DDB1- and CUL4-associated factor 5 (Dcaf5), Mus musculus

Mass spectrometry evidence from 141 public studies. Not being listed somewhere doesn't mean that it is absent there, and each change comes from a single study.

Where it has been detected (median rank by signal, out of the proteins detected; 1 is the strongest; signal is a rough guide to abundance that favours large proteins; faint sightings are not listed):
  forebrain excitatory neurons | #1700 of 4700 (1 study)
  C2C12 myotubes | #1900 of 5400 (2 studies, 1100 to 2700)
  dentate gyrus | #2000 of 4700 (1 study)
  E0771 cells | #2300 of 6000 (1 study)
  Th2 cells | #2500 of 7200 (2 studies, 2500 to 2600)
  podocytes | #2800 of 7400 (1 study)
  MutuDC cells | #2600 of 6400 (1 study)
  activated CD4+ T cells | #2300 of 4600 (2 studies, 2200 to 2400)
  naive CD4+ T cells | #2200 of 4200 (2 studies, 1900 to 2600)
  intestinal crypts | #2400 of 4100 (1 study)
  microglia | #3200 of 7000 (1 study)
  B cells | #3200 of 6800 (2 studies, 2400 to 4000)
  retina | #3300 of 7300 (3 studies, 3100 to 3600)
  IMG microglial cells | #3500 of 7700 (2 studies, 2300 to 4600)
  astrocytes | #3200 of 6200 (1 study)
  NSC-34 cells | #3300 of 6300 (1 study)
  cortical neurons (Mus musculus with West Nile virus) | #2900 of 4800 (1 study)
  quadriceps muscle | #2700 of 4000 (1 study)
  cortical neurons | #3400 of 6200 (4 studies, 2400 to 4000)
  testis | #4000 of 8500 (4 studies, 2800 to 7100)
  CD8+ T cells | #3700 of 7100 (7 studies, 2700 to 4600)
  neuroblastoma tumor | #4000 of 8200 (2 studies, 2900 to 5100)
  activated B cells | #3900 of 7800 (2 studies, 3600 to 4200)
  ML-1 cells | #3700 of 7000 (1 study)
  B16 cells | #3300 of 5600 (1 study)
  pancreatic cancer organoids | #3200 of 5100 (1 study)
  MIN6 cells | #4100 of 8300 (1 study)
  bone marrow | #3600 of 6200 (1 study)
  hippocampus | #3700 of 6700 (3 studies, 1600 to 4700)
  cortical astrocytes | #3700 of 6500 (1 study)
  small intestine | #3600 of 6000 (2 studies, 2900 to 4200)
  lung adenocarcinoma cells | #3400 of 5500 (1 study)
  round spermatids | #3600 of 6100 (2 studies, 3600 to 3700)
  spermatocytes | #3900 of 7000 (1 study)
  Paneth cells (Mus musculus with Salmonella enterica) | #3100 of 4600 (1 study)
  dorsal root ganglion | #4400 of 8800 (2 studies, 3900 to 4900)
  Paneth cells | #3200 of 4600 (1 study)
  CD4+ T cells | #4000 of 7400 (3 studies, 3600 to 4200)
  hippocampal neurons | #4000 of 7300 (2 studies, 2900 to 5100)
  liver | #3800 of 6500 (14 studies, middle half 3100 to 5000)
  gonadal adipose tissue | #3800 of 6400 (1 study)
  spermatogonia | #4000 of 7300 (1 study)
  skin fibroblasts | #3500 of 5400 (1 study)
  primary myoblasts | #3700 of 6000 (1 study)
  large intestine | #4100 of 7300 (1 study)
  T cells | #4100 of 7400 (1 study)
  activated splenocytes | #3400 of 5000 (1 study)
  glomeruli | #4700 of 9700 (1 study)
  kidney | #4000 of 6800 (5 studies, 3000 to 6900)
  cerebral cortex | #4000 of 6800 (1 study)
  mIMCD3 cells | #3600 of 5400 (1 study)
  femur | #3900 of 6200 (1 study)
  kidney glomerulus | #4600 of 8800 (1 study)
  stomach | #4200 of 7100 (1 study)
  lymph node T cells | #4200 of 7000 (1 study)
  RAW264.7 cells | #3700 of 5500 (2 studies, 3400 to 4100)
  hepatoma cells | #4700 of 8600 (1 study)
  muscle stem cells | #4200 of 6900 (1 study)
  N9 microglia | #4000 of 6300 (1 study)
  thymus | #4500 of 8000 (1 study)
  colon epithelial cells | #4200 of 6800 (3 studies, 3100 to 4800)
  brain | #4300 of 7200 (8 studies, middle half 4100 to 4700)
  fibroblasts | #4600 of 7900 (1 study)
  subcutaneous white adipose tissue | #4100 of 6100 (1 study)
  somites | #4600 of 7500 (1 study)
  cytotoxic T cells | #4400 of 6700 (4 studies, 3700 to 4700)
  embryonic fibroblasts | #4800 of 8000 (6 studies, 4400 to 5000)
  anterior presomitic mesoderm | #4700 of 7500 (1 study)
  pancreatic islets | #5000 of 8500 (2 studies, 4500 to 5500)
  ovary | #4800 of 7900 (1 study)
  embryonic stem cells | #4600 of 7200 (2 studies, 4000 to 5200)
  BV-2 cells | #4300 of 6200 (3 studies, 1700 to 5600)
  posterior presomitic mesoderm | #4800 of 7400 (1 study)
  bone marrow-derived macrophages | #5000 of 8000 (2 studies, 4600 to 5400)
  spleen | #5100 of 8200 (4 studies, 3900 to 5600)
  C2C12 cells | #4800 of 7200 (1 study)
  blood progenitor cells | #5200 of 8300 (1 study)
  colon | #5500 of 8800 (1 study)
  subcutaneous adipose tissue | #5500 of 8700 (1 study)
  embryo head | #5100 of 7400 (1 study)
  thalamus | #5600 of 8800 (1 study)
  visceral adipose tissue | #5600 of 8700 (1 study)
  primary neurons | #5800 of 9200 (1 study)
  striatum | #5900 of 8800 (1 study)

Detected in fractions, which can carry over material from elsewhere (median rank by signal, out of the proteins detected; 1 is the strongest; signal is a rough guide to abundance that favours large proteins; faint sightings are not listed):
  brain, pericentric heterochromatin | #840 of 2800 (1 study)

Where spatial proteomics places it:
  cytoplasm | liver

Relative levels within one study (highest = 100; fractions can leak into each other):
  microglia 100, BV-2 cells 17, cultured microglia 8
  fractions of neural stem cells: cytosol 100, whole 51, nucleus 25

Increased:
  wild-type C. rodentium-attached cells (6 dpi) vs uninfected [EpCAM+ colonic epithelial cells sorted from distal colon of C57BL/6 mice]: 1.6× (n=3)
  CRM12 C. rodentium-attached cells (6 dpi) vs uninfected [EpCAM+ colonic epithelial cells sorted from distal colon of C57BL/6 mice]: 1.5× (n=3)
  24 h of epiblast-like cell induction vs untreated [mouse embryonic stem cells (E14TG2a) differentiated towards epiblast-like cells]: 3.3× (n=4)
  72 h of epiblast-like cell induction vs untreated [mouse embryonic stem cells (E14TG2a) differentiated towards epiblast-like cells]: 2× (n=4)
  IL-4 vs untreated [cultured primary mouse mast cells]: 2× (n=4)
  IgE and IL-4 vs untreated [cultured primary mouse mast cells]: 2× (n=4)
  early pachytene vs zygotene spermatocytes [sorted male germ cells from mouse testis]: 3.9× (n=3)

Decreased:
  day 3 vs day 0 of reprogramming, wild-type [mouse embryonic fibroblasts and early iPSC colonies during reprogramming with Yamanaka factors]: 1.8× (n=3)
  day 3 vs day 0 of reprogramming, CYLD-deficient [mouse embryonic fibroblasts and early iPSC colonies during reprogramming with Yamanaka factors]: 2× (n=3)
  6-AN/Cys@ZIF-8 (24 h) vs untreated [mouse Hepa1-6 hepatoma cells]: 1.6× (n=4)
  Pam3CSK4 priming then transfected Kdo2-lipid A vs untreated [immortalized bone-marrow-derived macrophages from mice]: 7.2× (n=3)
  4 weeks vs 1 week of age [kidney of C57BL/6J mice]: 2.1× (n=10)
  late 1-cell embryo vs MII oocyte [mouse oocytes and preimplantation embryos]: quantified only in MII oocyte (n=3)
  24 h 2D culture of primary hepatocytes vs whole liver [primary hepatocytes isolated from liver of adult male C57BL/6NTac mice and 2D-cultured vs liver of adult male C57BL/6NTac mice]: quantified only in Liver (n=8)
  IFN-γ and LPS (24 h) vs untreated [mouse RAW264.7 macrophage cell line]: 2.1× (n=3, technical repeats)
  zygotene vs leptotene spermatocytes [sorted male germ cells from mouse testis]: 11× (n=3)
  Mov10l1 conditional knockout vs littermate control [testes of adult mice]: 3.3× (n=5)

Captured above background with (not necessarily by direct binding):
  PROX1 pull-down vs control IgG [anti-PROX1 and control IgG chromatin pull-downs from crosslinked nuclear extracts of liver of adult C57BL/6N mice]: quantified only in PROX1 (n=4)

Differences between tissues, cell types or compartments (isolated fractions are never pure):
  dorsal spinal cord vs dorsal root ganglia [Mus musculus]: 2.8× lower (n=6)
  nucleus vs whole cell input [mouse neural stem cells]: 2× lower (n=4)
  nucleus vs cytosol [mouse neural stem cells]: 4.2× lower (n=4)

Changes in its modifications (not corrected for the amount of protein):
  S468 phosphorylation (Q80T85): Ybx1 shRNA knockdown vs non-targeting shRNA [mouse Ba/F3 pro-B cells expressing JAK2 V617F]: quantified only in Ybx1 knockdown (n=4)
  S496 phosphorylation (Q80T85): ruxolitinib and EPO vs EPO alone, wild-type JAK2 [mouse Ba/F3 pro-B cells expressing JAK2]: quantified only in WT RUX+EPO (n=4)
  S528 phosphorylation (Q80T85): MEK inhibitor vs DMSO [mouse Ba/F3 pro-B cells expressing JAK2 V617F]: quantified only in DMSO (n=4)
  S528 phosphorylation (Q80T85): 72 h of epiblast-like cell induction vs untreated [mouse embryonic stem cells (E14TG2a) differentiated towards epiblast-like cells]: 5.6× higher (n=4)
  S531 phosphorylation (Q80T85): MEK inhibitor vs DMSO [mouse Ba/F3 pro-B cells expressing JAK2 V617F]: quantified only in DMSO (n=4)
  S531 and/or S533 phosphorylation (Q80T85): JAK2 V617F vs wild-type JAK2, both untreated [mouse Ba/F3 pro-B cells expressing JAK2]: 2.1× higher (n=4)
  S531 and/or S533 phosphorylation (Q80T85): ruxolitinib and EPO vs EPO alone, wild-type JAK2 [mouse Ba/F3 pro-B cells expressing JAK2]: 2.9× higher (n=4)
  S533 phosphorylation (Q80T85): MEK inhibitor vs DMSO [mouse Ba/F3 pro-B cells expressing JAK2 V617F]: quantified only in DMSO (n=4)
  S631 phosphorylation (Q80T85): JAK2 V617F vs wild-type JAK2, both untreated [mouse Ba/F3 pro-B cells expressing JAK2]: 3.2× higher (n=4)
  S631 phosphorylation (Q80T85): EPO vs untreated, wild-type JAK2 [mouse Ba/F3 pro-B cells expressing JAK2]: 1.8× higher (n=4)
  S631 phosphorylation (Q80T85): MEK inhibitor vs DMSO [mouse Ba/F3 pro-B cells expressing JAK2 V617F]: 2.1× lower (n=4)
  S632 phosphorylation (Q80T85): JAK2 V617F vs wild-type JAK2, both untreated [mouse Ba/F3 pro-B cells expressing JAK2]: 2.8× higher (n=4)
  S821 phosphorylation (Q80T85): pilocarpine-induced status epilepticus vs mock treatment, both 4 h after, diazepam given to both [hippocampus of adult male C57BL/6N mice]: 3.6× higher (n=4)
  T500 phosphorylation (Q80T85): JAK2 V617F vs wild-type JAK2, both untreated [mouse Ba/F3 pro-B cells expressing JAK2]: 1.6× higher (n=4)